Title: TREX1 – Three-prime repair exonuclease 1 in Homo sapiens [Q9NSU2]

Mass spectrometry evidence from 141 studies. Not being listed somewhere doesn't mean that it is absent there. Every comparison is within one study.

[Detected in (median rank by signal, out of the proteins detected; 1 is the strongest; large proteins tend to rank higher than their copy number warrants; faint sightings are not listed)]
- IMR-90 cells; no. 1700 of 7500 (1 study)
- CD4+ CAR-T cells; no. 1700 of 5100 (1 study)
- prostate tumor orthograft (Homo sapiens with Mus musculus); no. 1400 of 3000 (1 study)
- nasal epithelium ALI culture (Homo sapiens with Severe acute respiratory syndrome coronavirus 2); no. 1700 of 4300 (1 study)
- nasal epithelium ALI culture; no. 1800 of 4300 (1 study)
- anterior lens capsule; no. 2100 of 5500 (1 study)
- jejunal enteroids; no. 2300 of 6700 (1 study)
- CD4+ T cells; no. 2500 of 7700 (2 studies, 1000 to 4000)
- aortic smooth muscle cells; no. 2300 of 5300 (1 study)
- glioma stem cells; no. 2400 of 5300 (2 studies, 1700 to 3000)
- DKFZ-BT66 cells; no. 2500 of 5700 (1 study)
- diffuse intrinsic pontine glioma cells; no. 1900 of 3300 (1 study)
- Merkel cell carcinoma xenograft tumor (Homo sapiens with Mus musculus); no. 3500 of 11000 (1 study)
- DKFZ-BT40 cells; no. 2500 of 5600 (1 study)
- CD8+ CAR-T cells; no. 2800 of 6400 (1 study)
- SEM cells; no. 3200 of 8100 (1 study)
- MV4-11 cells; no. 2600 of 4900 (2 studies, 1700 to 3400)
- THP-1 cells (Homo sapiens with Mycobacterium marinum); no. 2100 of 3100 (1 study)
- BT40 cells; no. 2500 of 4600 (1 study)
- Burkitt lymphoma tumor; no. 2600 of 4900 (1 study)
- cultured adipocytes; no. 2900 of 6000 (1 study)
- 1321N1 cells; no. 4000 of 11000 (1 study)
- monocyte-derived macrophages; no. 2800 of 5000 (4 studies, 1300 to 3300)
- HT-1080 cells; no. 3300 of 6900 (2 studies, 2700 to 3800)
- mesenchymal stem cells; no. 3300 of 7200 (2 studies, 1700 to 5000)
- HMy2.C1R cells; no. 3500 of 7700 (1 study)
- jejunal mucosa; no. 3200 of 6400 (1 study)
- OCI-AML3 cells; no. 2700 of 4500 (2 studies, 1800 to 3700)
- THP-1 macrophages; no. 3000 of 5200 (2 studies)
- U-87 MG cells; no. 3700 of 7900 (2 studies, 2700 to 4700)
- 22Rv1 cells; no. 3200 of 6000 (5 studies, 1600 to 4400)
- cerebral organoids; no. 3100 of 5300 (2 studies, 1500 to 4600)
- peripheral blood mononuclear cells; no. 3300 of 5900 (2 studies, 2800 to 3700)
- chronic lymphocytic leukemia cells; no. 2700 of 3800 (3 studies, 2100 to 2900)
- LX-2 cells; no. 3700 of 7300 (2 studies, 3400 to 4000)
- JeKo-1 cells; no. 3300 of 5500 (1 study)
- patient-derived glioblastoma cells; no. 2800 of 4100 (1 study)
- iPSC-derived macrophages; no. 4200 of 9100 (1 study)
- NCI-H660 cells; no. 4300 of 9500 (1 study)
- keratinocytes; no. 3000 of 4300 (1 study)
- articular chondrocytes; no. 3900 of 7200 (1 study)
- AML cells; no. 3600 of 6300 (2 studies, 3600 to 3700)
- RPMI-8226 cells; no. 3600 of 6200 (2 studies, 3100 to 4000)
- leukemic stem/progenitor cells; no. 4100 of 7800 (1 study)
- LS180 cells; no. 4900 of 11000 (1 study)
- naive T cells; no. 3500 of 5400 (1 study)
- tonsil; no. 3300 of 5000 (1 study)
- HEK293 cells; no. 4900 of 11000 (1 study)
- A549 cells; no. 4200 of 7700 (2 studies, 4100 to 4200)
- AML blasts; no. 3400 of 5000 (1 study)
- NCI-H2030 cells; no. 3800 of 6500 (2 studies, 3000 to 4600)
- fibroblasts; no. 4200 of 7600 (1 study)
- RC-K8 cells; no. 4300 of 7800 (1 study)
- Jurkat cells; no. 4200 of 7600 (2 studies, 3200 to 5300)
- RS4;11 cells; no. 3700 of 5800 (1 study)
- SD-1 cells; no. 3700 of 5700 (1 study)
- OPM-2 cells; no. 4400 of 8100 (1 study)
- RCC4 cells; no. 4000 of 6300 (1 study)
- OVCAR-8 cells; no. 3900 of 6000 (1 study)
- endothelial colony forming cells; no. 4600 of 8300 (1 study)
- skin organoid epidermis; no. 4300 of 7100 (1 study)
- A375 cells; no. 4000 of 6100 (3 studies, 4000 to 6200)
- LP-1 cells; no. 4700 of 8100 (1 study)
- ME-1 cells; no. 3900 of 5800 (1 study)
- mobilized peripheral blood CD34+ cells; no. 4800 of 8300 (1 study)
- Mono-Mac-6 cells; no. 4100 of 6000 (1 study)
- SW480 cells; no. 5000 of 8800 (2 studies, 4700 to 5300)
- OVCAR-3 cells; no. 4600 of 7300 (1 study)
- prostate cancer cells; no. 5300 of 9600 (1 study)
- OECM-1 cells; no. 4400 of 6700 (1 study)
- white matter; no. 4500 of 6900 (1 study)
- iPSC-derived microglia; no. 4300 of 6500 (1 study)
- LNCaP cells; no. 4700 of 7700 (2 studies, 4100 to 5400)
- SK-MEL-28 cells; no. 5700 of 11000 (1 study)
- OCI-Ly1 cells; no. 4900 of 7900 (1 study)
- BE(2)-C cells; no. 4900 of 7400 (1 study)
- lymphoma cell lines; no. 5400 of 9100 (1 study)
- lung adenocarcinoma cells; no. 4800 of 7100 (2 studies, 3800 to 5800)
- BT-20 cells; no. 5200 of 8100 (1 study)
- CD34+ hematopoietic stem/progenitor cells; no. 4800 of 7000 (1 study)
- Huh7 cells; no. 6100 of 11000 (1 study)
- MD55A3 cells; no. 5200 of 7700 (1 study)
- NB1 cells; no. 5400 of 8300 (2 studies, 4400 to 6400)
- GAMG cells; no. 5100 of 7400 (1 study)
- ovarian tumor; no. 5600 of 8900 (1 study)
- T-ALL cells; no. 5200 of 7500 (1 study)
- head and neck squamous cell carcinoma tumor; no. 5900 of 9200 (1 study)
- lung endothelial cells; no. 5700 of 8500 (1 study)
- MIA PaCa-2 cells; no. 5800 of 8600 (1 study)
- HCT116 cells; no. 6600 of 11000 (1 study)
- MDA-MB-231 cells; no. 6200 of 9400 (1 study)
- colorectal tumor; no. 6600 of 10000 (1 study)

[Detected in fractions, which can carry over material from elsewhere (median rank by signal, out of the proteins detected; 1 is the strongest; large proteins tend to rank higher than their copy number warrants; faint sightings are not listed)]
- P493-6 cells, membranes; no. 780 of 2700 (1 study)

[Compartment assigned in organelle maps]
- endoplasmic reticulum; U2OS cells, SGBS adipocytes, THP-1 cells

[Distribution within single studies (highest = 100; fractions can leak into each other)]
- central nervous system cancer cell lines 100, urinary tract cancer cells 98, haematopoietic and lymphoid cancer cell lines 96, prostate cancer cell lines 92, down to liver cancer cell lines 30
- HCC1937 cells 100, HCC70 cells 91, BT-549 cells 87, SK-BR-3 cells 78, down to LCC2 cells 43
- HCC1419 cells 100, MCF7 cells 64, SUM149PT cells 64, HCC1143 cells 63, down to T47D cells 42

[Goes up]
- human 22Rv1 prostate cancer cells vs human RWPE-1 benign prostate epithelial cells; 22Rv1 prostate cancer cells vs benign RWPE-1 cells, both in MEM: 1.5× (n=3)
- migrasomes purified from human 786-O renal carcinoma cells; ITM2B knockdown vs control: 1.6× (n=3)
- human A549 lung epithelial cells carrying an ISG15-promoter Renilla reporter (AIR cells); IFN-beta deltaS13 10x vs mock: 3.3× (n=3)
- human Calu-3 lung adenocarcinoma cells; ancestral SARS-CoV-2 (3 days) vs UV-inactivated ancestral virus: 2× (n=3)
- human Calu-3 lung adenocarcinoma cells; ancestral SARS-CoV-2 (3 days) vs not infected: 1.9× (n=3)
- human Calu-3 lung adenocarcinoma cells; alpha variant SARS-CoV-2 (3 days) vs not infected: 1.9× (n=3)
- human Calu-3 lung adenocarcinoma cells; ancestral SARS-CoV-2 (7 days) vs UV-inactivated ancestral virus: 2.5× (n=3); this study has 2 more such comparisons
- adipocytes differentiated in culture from stromal vascular fraction cells of human subcutaneous adipose tissue; rosiglitazone vs solvent control: 4.4× (n=7)
- human gingival fibroblasts cultured in vitro; HSV-1 infection 36 h vs 0 h: 2× (n=3)
- human gingival fibroblasts cultured in vitro; HSV-1 infection 48 h vs 0 h: 2.2× (n=3)
- human gingival fibroblasts cultured in vitro; HSV-1 infection 72 h vs 0 h: 2.6× (n=3)
- human HFF-1 foreskin fibroblasts; HCMV infection (48 h) vs mock, in wild-type cells: 2.7× (n=4)
- human HMC3 microglial cells; narciclasine (24 h) vs DMSO: 1.9× (n=3)
- human HMC3 microglial cells; Torin2 (24 h) vs DMSO: 2.3× (n=3)
- human iPSC-derived cells carrying doxycycline-inducible NGN2, cultured feeder-free; day 7 of neuronal induction vs undifferentiated iPSCs: quantified only in Day 7 neurons (n=3)
- human iPSC-derived cells carrying doxycycline-inducible NGN2, cultured feeder-free; day 14 of neuronal induction vs undifferentiated iPSCs: quantified only in Day 14 neurons (n=3)
- human MM.1S multiple myeloma cells; E14 (1 µM, 18 h) vs DMSO: 1.7× (n=4)
- human PaTu-8902 pancreatic cancer cells; 500 nM brequinar (24 h) vs DMSO: 1.4× (n=3)
- human PaTu-8902 pancreatic cancer cells; 5 uM brequinar (24 h) vs DMSO: 1.9× (n=3)
- human PaTu-8988T pancreatic cancer cells; 500 nM brequinar (24 h) vs DMSO: 1.4× (n=3)
- human PaTu-8988T pancreatic cancer cells; 5 uM brequinar (24 h) vs DMSO: 3.3× (n=3)
- human ReNcell neural stem cells differentiated into neurons; day 18 vs day 0 of neuronal induction, 3D culture: 1.7× (n=2)
- PMA-differentiated human THP-1 macrophages; heat-inactivated MVA (12 h) vs mock-infected (12 h): 1.7× (n=2)

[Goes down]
- primary B cells isolated from human peripheral blood and cultured; EBV infection (2 days) vs uninfected: 1.5× (n=3)
- patient-derived GNS166 glioma stem cells cultured as adherent neural stem cell cultures; 5 µM FRB44 vs untreated: 2.2× (n=4)
- patient-derived GNS166 glioma stem cells cultured as adherent neural stem cell cultures; 5 µM FRB56 vs untreated: 2.9× (n=4)
- human HCT-116 colon cancer cells; CB093 (24 h) vs DMSO: 1.6× (n=4)
- human HL-60 acute myeloid leukemia cells; venetoclax-azacitidine resistant subline vs parental: 2× (n=4)
- human induced pluripotent stem cells 201B7 vs human dermal fibroblasts HDF1388 in culture; iPSC 201B7 vs parental dermal fibroblasts: quantified only in Fibroblasts (n=3)
- human jejunal enteroids derived from adult stem cells; basal-out suspension culture vs Matrigel culture, both in differentiation medium for 6 days: 1.6× (n=4)
- human KGN granulosa tumor cells; PUM2 siRNA vs non-targeting siRNA: 2.1× (n=3)
- human high-grade serous ovarian cancer cells; BCL2 inhibitor (72 h) vs DMSO: quantified only in DMSO (n=3)
- human induced pluripotent stem cell-derived retinal pigment epithelium monolayers; 12 h after enzymatic dissociation vs undissociated monolayer: 1.3× (n=3)
- in vitro differentiated human SGBS adipocytes; rosiglitazone vs DMSO (8 days): 1.6× (n=3)
- in vitro differentiated human SGBS adipocytes; 10 µM TBBPS vs DMSO (8 days): 1.5× (n=4)
- human SH-SY5Y neuroblastoma cells; differentiation for 10 days vs undifferentiated, wild type: 1.6× (n=3)
- human U251 glioblastoma cells under continuous temozolomide treatment; temozolomide for 10 days vs untreated: 1.5× (n=5)
- human UM-Chor1 chordoma cells expressing Cas9; TBXT-inhibiting DARPin D4 vs control DARPin E3_5, both with non-targeting sgRNA: 3× (n=3)
- human UM-Chor1 chordoma cells expressing Cas9; TBXT-inhibiting DARPin D4 vs control DARPin E3_5, both with IGFBP3 knockout: 1.9× (n=3)
- human WaGa Merkel cell carcinoma cells; TA shRNA knockdown vs no knockdown, both with doxycycline for 9 days: 1.7× (n=3)

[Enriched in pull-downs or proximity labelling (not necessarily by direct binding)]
- anti-HA pull-downs from human A549 cells expressing HA-tagged viral proteins; HA-SARS-CoV-2 ORF3 pull-down vs control pull-down: quantified only in SARS2 ORF3 (n=4)
- GFP-Trap pull-downs from lentivirally transduced human HUVECs; mEGFP-SEC22B pull-down vs mEGFP alone pull-down: quantified only in SEC22B-GFP (n=3)

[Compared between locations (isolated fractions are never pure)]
- Homo sapiens A549 cells; late vs early endosomes, infected without amphotericin B: 1.9× lower (n=3)
- Homo sapiens CD4+ T cells; nucleus vs cytosol, resting cells: 3.2× higher (n=3)
- cortical brain tissue of healthy adult humans; isolated cerebral vessels vs bulk cortical tissue: 3.8× higher (n=4)
- Homo sapiens; PC3 vs 22RV1 cells, both vehicle controls in full medium: quantified only in 22RV1 control (n=2)

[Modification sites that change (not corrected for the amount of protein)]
- S166 phosphorylation (Q9NSU2): human RPE1 epithelial cells; DYRK1B-SFB overexpression (doxycycline, 36 h) vs DYRK1B control line: 1.5× higher (n=2)
- S167 phosphorylation (Q9NSU2): human OVCAR5 ovarian cancer cells; cisplatin for 24 h vs untreated, V5 control cells: 4.8× lower (n=4)
- S167 phosphorylation (Q9NSU2): human OVCAR5 ovarian cancer cells; cisplatin for 24 h vs untreated, V5-CT45 cells: 4.1× lower (n=4)
- S167 phosphorylation (Q9NSU2): human retinal pigment epithelial cells; USP7 inhibitor (2 h) vs untreated: 1.9× lower (n=3)
- S167 phosphorylation (Q9NSU2): human retinal pigment epithelial cells; USP7 inhibitor (4 h) vs untreated: 1.6× lower (n=2)
- S167 phosphorylation (Q9NSU2): human RPE1 epithelial cells; DYRK1B-SFB overexpression (doxycycline, 36 h) vs DYRK1B control line: 1.5× higher (n=2)
- S167 phosphorylation (Q9NSU2): human RPE-1 retinal pigment epithelial cells; DYRK1A(WT)-SFB overexpression vs parental: 1.9× higher (n=4)
- S167 phosphorylation (Q9NSU2): human RPE-1 retinal pigment epithelial cells; kinase-dead DYRK1A(K188R)-SFB vs wild-type DYRK1A-SFB overexpression: 2× lower (n=4)
- S178 phosphorylation (Q9NSU2): human cardiac myocytes (HCM) in culture; 10% serum (10 min) vs untreated: 13× lower (n=4)
- S261 phosphorylation (Q9NSU2): differentiated human SGBS adipocytes at day 12; 2 µM rosiglitazone vs solvent control: 1.6× higher (n=4)